== Collapsin response mediator protein-1B (CRMP1A), Gallus gallus [Q71SG3] ==

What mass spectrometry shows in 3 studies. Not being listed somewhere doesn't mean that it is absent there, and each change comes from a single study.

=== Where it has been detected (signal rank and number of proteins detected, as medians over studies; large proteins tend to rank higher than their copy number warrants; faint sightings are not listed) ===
• brain: no. 37 of 6300 (1 study)
• chondrogenic micromass culture: no. 48 of 5900 (1 study)
• midbrain: no. 810 of 5800 (1 study)

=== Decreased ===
• chondrogenic micromass cultures from chicken embryonic limb bud chondroprogenitor cells; day 15 vs day 1 of chondrogenic culture: 4.4× (n=3)
• chondrogenic micromass cultures from chicken embryonic limb bud chondroprogenitor cells; day 6 vs day 1 of chondrogenic culture: 2.2× (n=3)